== PRTFDC1 (Phosphoribosyl transferase domain containing 1), Sus scrofa ==

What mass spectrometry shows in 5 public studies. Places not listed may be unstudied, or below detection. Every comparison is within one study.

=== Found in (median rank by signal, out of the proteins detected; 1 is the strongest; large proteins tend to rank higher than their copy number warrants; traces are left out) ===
- stomach pylorus [rank 1400 of 3000 (1 study)]
- pancreatic ductal organoids [rank 2500 of 8300 (1 study)]
- stomach fundus [rank 1600 of 2400 (1 study)]
- ileum [rank 2000 of 3300 (1 study)]
- pancreas [rank 3000 of 6000 (1 study)]
- cerebral cortex [rank 2800 of 4600 (1 study)]
- anterior pituitary cells [rank 3400 of 6400 (1 study)]